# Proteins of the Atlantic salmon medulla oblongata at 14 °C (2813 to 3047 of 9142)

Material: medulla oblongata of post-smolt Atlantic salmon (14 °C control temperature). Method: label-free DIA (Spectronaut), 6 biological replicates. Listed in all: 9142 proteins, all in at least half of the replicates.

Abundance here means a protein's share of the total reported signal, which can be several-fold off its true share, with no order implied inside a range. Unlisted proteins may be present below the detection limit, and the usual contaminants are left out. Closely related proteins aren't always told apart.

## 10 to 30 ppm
Gene,Accession,Description
abhea,A0A1S3P5P6,Abhydrolase domain-containing protein 14A isoform X1
AIP,B5X288,peptidylprolyl isomerase
ap3m1,A0A1S3RPZ7,AP-3 complex subunit mu-1 isoform X1
arfp1,A0A1S3RGT7,Arfaptin-1 isoform X1
ATP5J,B5X4S6,"ATP synthase-coupling factor 6, mitochondrial"
atxn2l,A0A1S3R608,Ataxin-2-like protein isoform X1
BDH2,B5X8E1,3-hydroxybutyrate dehydrogenase type 2
BRI3B,C0HBA4,BRI3-binding protein
BROX,B5X0Z6,BRO1 domain-containing protein BROX
cbwd3,A0A1S3NPQ0,COBW domain-containing protein 3 isoform X1
CGL,B5X1V6,Cystathionine gamma-lyase
chmp1a,A0A1S3KMF4,Charged multivesicular body protein 1a
CHMP5,B9EM45,Charged multivesicular body protein 5
CK054,B5X8N3,Ester hydrolase C11orf54 homolog
CSN8,B9ELQ8,COP9 signalosome complex subunit 8
CTL2,C0H9W2,Choline transporter-like protein
CXB1,B5X1M7,Gap junction protein
dbt,A0A1S3MNU8,Dihydrolipoamide acetyltransferase component of pyruvate dehydrogenase complex
dnah9,A0A1S3Q6H3,"Dynein heavy chain 9, axonemal"
EI2BB,B5X5X5,Translation initiation factor eIF-2B subunit beta
fgf12,A0A1S3NJJ6,Fibroblast growth factor
fkbp1b,A0A1S3SA12,peptidylprolyl isomerase
GLPK3,C0HAS4,glycerol kinase
GLYG,B5X115,Glycogenin-1
GOSR2,B5X400,Golgi SNAP receptor complex member 2
grip2,A0A1S3P846,Glutamate receptor-interacting protein 2 isoform X1
gtf2f1,A0A1S3S359,Transcription initiation factor IIF subunit alpha
HSD17B8,A7KIJ0,Estradiol 17-beta-dehydrogenase 8
kiaa0196,A0A1S3MK97,WASH complex subunit 5
kiaa0513,A0A1S3MNN2,Uncharacterized protein KIAA0513 homolog isoform X1
LASP1,B5X4T5,LIM and SH3 domain protein 1
LIPO,B5X6W0,Lipocalin
LOC100194708,A0A1S3RDU7,Aminoacyl tRNA synthase complex-interacting multifunctional protein 1
LOC100286710,A0A1S3L6W6,non-specific serine/threonine protein kinase
LOC100380722,A0A1S3P982,Exocyst complex component 2
LOC100380782,A0A1S3L7D4,Acyl-coenzyme A oxidase
LOC106560288,A0A1S3KIF4,Plasminogen activator inhibitor 1 RNA-binding protein-like isoform X1
LOC106560901,A0A1S3KME6,vesicle-fusing ATPase
LOC106561003,A0A1S3KNU2,Golgi apparatus protein 1
LOC106561018,A0A1S3KMT9,Cytosolic 5'-nucleotidase 1A-like
LOC106561717,A0A1S3KS11,Tyrosine-protein kinase
LOC106562157,A0A1S3KVI5,IST1 homolog
LOC106562392,A0A1S3KWQ7,Kinesin-like protein
LOC106562750,A0A1S3KY67,Cystathionine beta-synthase
LOC106562837,A0A1S3KXI4,Calcium-binding mitochondrial carrier protein SCaMC-2-like
LOC106562900,A0A1S3KYS1,Solute carrier family 12 member 2-like isoform X1
LOC106563091,A0A1S3KYZ1,G protein-coupled receptor kinase
LOC106563584,A0A1S3L1U2,Ribosomal protein S6 kinase
LOC106563875,A0A1S3L409,Protocadherin-16-like
LOC106564180,A0A1S3L408,Small G protein signaling modulator 1-like isoform X1
LOC106564609,A0A1S3L6W7,"5-demethoxyubiquinone hydroxylase, mitochondrial"
LOC106564950,A0A1S3L7N8,"CDGSH iron-sulfur domain-containing protein 3, mitochondrial-like"
LOC106565330,A0A1S3LA12,protein-tyrosine-phosphatase
LOC106565454,A0A1S3LC74,Hamartin-like
LOC106565671,A0A1S3LC12,AMP deaminase
LOC106565753,A0A1S3LCL9,ADP-ribosylation factor-like protein 8B
LOC106566304,A0A1S3LFT9,Laminin subunit alpha-5-like
LOC106566439,A0A1S3LG78,NSFL1 cofactor p47
LOC106566447,A0A1S3LHF7,Syntaphilin-like
LOC106566649,A0A1S3LHE0,Solute carrier family 12 member 5-like isoform X1
LOC106566714,A0A1S3LHT5,adenylate cyclase
LOC106566761,A0A1S3LI31,IQ motif and SEC7 domain-containing protein 1-like isoform X1
LOC106567059,A0A1S3LKL0,dynamin GTPase
LOC106567535,A0A1S3LNF3,Phosphatidylinositol-binding clathrin assembly protein-like isoform X1
LOC106568500,A0A1S3LTR5,Synaptobrevin homolog YKT6-like
LOC106569120,A0A1S3LXJ5,"Arf-GAP with GTPase, ANK repeat and PH domain-containing protein 3-like"
LOC106569905,A0A1S3M240,Ubiquitin carboxyl-terminal hydrolase
LOC106570075,A0A1S3M2P9,dolichyl-diphosphooligosaccharide--protein glycotransferase
LOC106571087,A0A1S3M8A9,Ras-related protein Rab-15-like
LOC106571303,A0A1S3M922,Protein-L-isoaspartate(D-aspartate) O-methyltransferase-like isoform X1
LOC106571370,A0A1S3M9U9,Clavesin-2
LOC106571955,A0A1S3MCV3,Kinesin heavy chain isoform 5A-like isoform X1
LOC106572108,A0A1S3MED5,Dolichol-phosphate mannosyltransferase subunit 1
LOC106573003,A0A1S3MIN1,Constitutive coactivator of PPAR-gamma-like protein 2 isoform X1
LOC106573329,A0A1S3MKP4,ADP-ribosylation factor-like protein 1
LOC106573579,A0A1S3MM00,"Phospholipid hydroperoxide glutathione peroxidase, mitochondrial-like isoform X1"
LOC106573645,A0A1S3MMA1,Anoctamin
LOC106574554,A0A1S3MS77,Retinol dehydrogenase 7-like
LOC106575485,A0A1S3MW76,Polypyrimidine tract-binding protein 1-like isoform X1
LOC106575792,A0A1S3MXJ6,Kalirin-like
LOC106575990,A0A1S3MYD3,L-serine ammonia-lyase
LOC106576022,A0A1S3MZX9,Serine-threonine kinase receptor-associated protein-like
LOC106576174,A0A1S3MZK9,Coiled-coil domain-containing protein 136-like isoform X1
LOC106576286,A0A1S3N097,Nuclear receptor-interacting protein 2-like
LOC106576795,A0A1S3N2I7,Insulin-degrading enzyme isoform X1
LOC106576863,A0A1S3N3D3,Stress-activated protein kinase JNK
LOC106576966,A0A1S3N3J9,calcium/calmodulin-dependent protein kinase
LOC106576989,A0A1S3N3W6,Stromal membrane-associated protein 1-like isoform X1
LOC106577038,A0A1S3S670,YLP motif-containing protein 1 isoform X1
LOC106579021,A0A1S3NER5,Arf-GAP with dual PH domain-containing protein 1-like isoform X1
LOC106579226,A0A1S3NG34,Matrilin-2-like isoform X1
LOC106579535,A0A1S3NHT0,Armadillo repeat-containing protein 1
LOC106579565,A0A1S3NIQ9,Dipeptidyl aminopeptidase-like protein 6 isoform X1
LOC106579743,A0A1S3NIV7,Double-stranded RNA-binding protein Staufen homolog 2-like
LOC106579842,A0A1S3NK54,AP2-associated protein kinase 1-like isoform X1
LOC106580086,A0A1S3NLA7,Guanine nucleotide-binding protein G(Q) subunit alpha-like
LOC106581015,A0A1S3NSF2,Olfactory marker protein-like
LOC106581141,A0A1S3NT59,CD166 antigen homolog A-like isoform X1
LOC106582073,A0A1S3NYB7,Phospholipase A1 member A-like isoform X1
LOC106582101,A0A1S3NYG7,Immunoglobulin superfamily member 3-like isoform X1
LOC106582396,A0A1S3NZZ7,Transmembrane protein 163
LOC106582656,A0A1S3P1H2,Mitochondrial import receptor subunit TOM34-like
LOC106582842,A0A1S3P2R4,Protein argonaute-3
LOC106582848,A0A1S3P2T2,Contactin-3-like isoform X1
LOC106582990,A0A1S3P3C6,Eukaryotic translation initiation factor 4 gamma 3-like isoform X1
LOC106583027,A0A1S3P3X0,Mitogen-activated protein kinase kinase kinase 5-like
LOC106583180,A0A1S3P4R4,SLIT-ROBO Rho GTPase-activating protein 3 isoform X1
LOC106583354,A0A1S3P5X4,Calsyntenin-3-like
LOC106583397,A0A1S3P5W0,Butyrophilin-like protein 2 isoform X1
LOC106583443,A0A1S3P657,Inter-alpha-trypsin inhibitor heavy chain H3-like isoform X1
LOC106583752,A0A1S3P858,ER membrane protein complex subunit 2
LOC106583923,A0A1S3P8Z7,U1 small nuclear ribonucleoprotein 70 kDa
LOC106583926,A0A1S3P921,"Transmembrane protein 11, mitochondrial-like"
LOC106584278,A0A1S3PAZ6,Peroxiredoxin-6
LOC106584323,A0A1S3PBB6,Calreticulin
LOC106584329,A0A1S3PBE8,FAS-associated factor 1-like isoform X1
LOC106584654,A0A1S3PDD7,creatine kinase
LOC106584732,A0A1S3PDR0,Disintegrin and metalloproteinase domain-containing protein 10-like isoform X1
LOC106584842,A0A1S3PE76,Carbonic anhydrase
LOC106585102,A0A1S3PFM1,AP-3 complex subunit mu-2
LOC106585394,A0A1S3PHE5,Glycine cleavage system P protein
LOC106585643,A0A1S3PIP9,Beta-2-glycoprotein 1
LOC106586125,A0A1S3PLD6,Double-stranded RNA-specific editase 1-like isoform X1
LOC106586230,A0A1S3PM47,Neurabin-1-like isoform X1
LOC106586370,A0A1S3PP32,MOB-like protein phocein isoform X3
LOC106586437,A0A1S3PND2,Basic leucine zipper and W2 domain-containing protein 1-A-like
LOC106586691,A0A1S3PPT8,Cystathionine beta-synthase
LOC106587182,A0A1S3PSX4,60S ribosomal protein L13
LOC106587349,A0A1S3PTY0,Ubiquitin carboxyl-terminal hydrolase
LOC106587369,A0A1S3PU31,ER membrane protein complex subunit 8-like
LOC106588424,A0A1S3Q086,phosphopyruvate hydratase
LOC106588484,A0A1S3PZB2,palmitoyl-protein hydrolase
LOC106589492,A0A1S3Q6J3,Growth arrest-specific protein 7-like isoform X1
LOC106589688,A0A1S3Q618,Adenylosuccinate synthetase
LOC106589831,A0A1S3Q6X3,"Serine protease HTRA2, mitochondrial-like isoform X1"
LOC106589952,A0A1S3Q7D0,Prosaposin-like isoform X1
LOC106590001,A0A1S3Q7M9,"Dihydrolipoyllysine-residue succinyltransferase component of 2-oxoglutarate dehydrogenase complex, mitochondrial"
LOC106590683,A0A1S3QBJ9,Uncharacterized protein LOC106590683
LOC106590866,B5XGB6,Protein CutA homolog
LOC106592465,A0A1S3QH21,CLIP-associating protein 2-like
LOC106592882,A0A1S3QIV6,cAMP-regulated phosphoprotein 19-like isoform X1
LOC106594746,B5X1M9,Probable serine carboxypeptidase CPVL
LOC106596806,A0A1S3QTW7,GTP-binding protein Rheb-like
LOC106599159,A0A1S3R065,Epidermal retinol dehydrogenase 2-like isoform X2
LOC106599563,A0A1S3R1U4,Serotransferrin-1-like
LOC106600149,A0A1S3R534,Phosphatidylinositol 4-phosphate 5-kinase type-1 gamma-like isoform X1
LOC106600884,A0A1S3R8M5,Sulfurtransferase
LOC106600941,A0A1S3R8Y5,Serine/threonine-protein kinase BRSK2-like isoform X1
LOC106601057,A0A1S3R9L1,Glucosidase 2 subunit beta
LOC106601133,A0A1S3R8V4,SRC kinase signaling inhibitor 1-like isoform X1
LOC106601793,A0A1S3RCZ5,Protein Njmu-R1-like isoform X1
LOC106602229,A0A1S3RED5,Fatty-acid amide hydrolase 2-A-like isoform X1
LOC106602555,A0A1S3REZ4,ceramidase
LOC106602942,A0A1S3RGN4,Rab proteins geranylgeranyltransferase component A 2-like isoform X1
LOC106602960,A0A1S3RGS4,Ras-related protein Rab-39B-like
LOC106603369,A0A1S3RKS4,Rho GTPase-activating protein 35-like
LOC106603600,A0A1S3RKY8,Misshapen-like kinase 1 isoform X1
LOC106603829,A0A1S3RMB8,Long-chain-fatty-acid--CoA ligase
LOC106603889,A0A1S3RMN2,Ubiquitin-like domain-containing CTD phosphatase 1
LOC106604539,A0A1S3RR69,Prominin-1-A-like isoform X1
LOC106604675,A0A1S3RRW7,Ankyrin repeat domain-containing protein 13D-like isoform X1
LOC106605063,A0A1S3RVD2,"Microtubule-actin cross-linking factor 1, isoforms 1/2/3/5-like isoform X1"
LOC106605105,A0A1S3RUD3,Cytochrome P450 4B1-like isoform X1
LOC106606432,A0A1S3S1P2,Metalloproteinase inhibitor 2-like
LOC106606986,A0A1S3S428,Phosphoribosyl pyrophosphate synthase-associated protein 1 isoform X1
LOC106607126,A0A1S3S4D8,Heme-binding protein 1-like
LOC106607585,A0A1S3S723,Ezrin-like
LOC106607654,A0A1S3S7I7,Uridine diphosphate glucose pyrophosphatase-like
LOC106607701,A0A1S3S7U7,Ubiquitin-conjugating enzyme E2 D4-like isoform X1
LOC106607815,A0A1S3S9P0,Probable N-acetyltransferase CML1 isoform X1
LOC106608606,A0A1S3SCN9,protein-tyrosine-phosphatase
LOC106608764,A0A1S3SDE5,DnaJ homolog subfamily C member 3-like
LOC106608771,A0A1S3SDF1,Cornifelin homolog B-like
LOC106608996,A0A1S3SEM6,Kinesin light chain
LOC106609157,A0A1S3SFK9,Choline O-acetyltransferase-like
LOC106609279,A0A1S3SGC5,Calcium/calmodulin-dependent protein kinase type 1D-like
LOC106609356,A0A1S3SGW8,Endoplasmin-like
LOC106609634,A0A1S3SI95,IQ motif and SEC7 domain-containing protein 3-like isoform X1
LOC106609894,A0A1S3SJ95,DNA-directed RNA polymerase II subunit 1-like
LOC106610273,A0A1S3SKZ2,Acidic leucine-rich nuclear phosphoprotein 32 family member
LOC106610994,A0A1S3SPI3,Charged multivesicular body protein 3
LOC106611207,A0A1S3SQN9,Striatin-3-like
LOC106611318,A0A1S3SR86,Syntaxin-binding protein 5-like isoform X1
LOC106611322,A0A1S3SRA9,Required for meiotic nuclear division protein 1 homolog
LOC106611560,A0A1S3SSS2,Glutamate receptor
LOC106611724,A0A1S3STN2,"RNA-binding motif protein, X chromosome-like isoform X1"
LOC106611807,A0A1S3SU61,Vinculin
LOC106611818,A0A1S3SU84,Eukaryotic peptide chain release factor subunit 1
LOC106612514,A0A1S3SXX8,Alpha-2-macroglobulin-like
LOC106612982,A0A1S3T0Y3,Trafficking protein particle complex subunit
LOC106613377,A0A1S3T348,EH domain-containing protein 2-like
LOC106613627,A0A1S3T4P0,Regulator of nonsense transcripts 1-like isoform X1
LOC106613829,A0A1S3T5T4,Vesicle-trafficking protein SEC22b-B isoform X1
LOC106613859,A0A1S3T604,vesicle-fusing ATPase
lrrc61,A0A1S3PE84,Leucine-rich repeat-containing protein 61 isoform X1
man2c1,A0A1S3PE71,alpha-mannosidase
MARCS,C0HAG5,Myristoylated alanine-rich C-kinase substrate
mars,A0A1S3LES7,"Methionine--tRNA ligase, cytoplasmic"
MLRN,B5X1K8,"Myosin regulatory light chain 2, smooth muscle isoform"
MOL1A,B5X3D8,Mps one binder kinase activator-like 1A
mrpl37,A0A1S3R1Z0,"39S ribosomal protein L37, mitochondrial"
mtfr1l,A0A1S3L118,Mitochondrial fission regulator
mthfsd,A0A1S3PU23,Methenyltetrahydrofolate synthase domain-containing protein
nrxn1,A0A1S3Q6E1,Neurexin-1-beta isoform X1
ntrk2,A0A1S3PJ08,Tyrosine-protein kinase receptor
nudt2,A0A1S3P609,Bis(5'-nucleosyl)-tetraphosphatase [asymmetrical]
OTUB1,B9EQH8,Ubiquitin thioesterase
PAHX,B5X313,phytanoyl-CoA dioxygenase
pcyox1l,A0A1S3LMT1,Prenylcysteine oxidase-like isoform X1
PFD2,B5X9Z0,Prefoldin subunit 2
ppap2b,A0A1S3PAP0,Lipid phosphate phosphohydrolase 3 isoform X1
ppcs,A0A1S3P2B2,Phosphopantothenate--cysteine ligase isoform X1
ppl,A0A1S3S0W8,Periplakin
prune,A0A1S3S0I1,Protein prune homolog isoform X1
prxl2b,B5X9L9,Prostamide/prostaglandin F synthase
ptbp2,A0A1S3NCJ5,Polypyrimidine tract-binding protein 2 isoform X1
rcan3,A0A1S3T203,Calcipressin-3 isoform X1
RL18,B5XCY0,60S ribosomal protein L18
RL7,B5DGW4,60S ribosomal protein L7
rltpr,A0A1S3MN41,Leucine-rich repeat-containing protein 16C
RUXG,B5XB66,Small nuclear ribonucleoprotein G
scfd1,A0A1S3RBD1,Sec1 family domain-containing protein 1
scn2b,A0A1S3SZ86,Sodium channel subunit beta-2
sec23b,A0A1S3Q1N8,Protein transport protein SEC23
SFRS2,B5XDF3,Serine/arginine-rich splicing factor 2 isoform X1
sgip1,A0A1S3KJG7,SH3-containing GRB2-like protein 3-interacting protein 1 isoform X1
st14,A0A1S3T374,Suppressor of tumorigenicity 14 protein
stxbp5l,A0A1S3NW50,Syntaxin-binding protein 5-like isoform X1
tdrkh,A0A1S3NDR0,Tudor and KH domain-containing protein isoform X1
thnsl2,A0A1S3LBQ1,Threonine synthase-like 2
tpd52,A0A1S3Q143,Tumor protein D52 isoform X1
UAP56,B5X1H9,RNA helicase
VAPB,B5X1V1,Vesicle-associated membrane protein-associated protein B-like isoform X2
WRB,B5X8J3,Guided entry of tail-anchored proteins factor 1
zdhhc17,A0A1S3SIP5,Palmitoyltransferase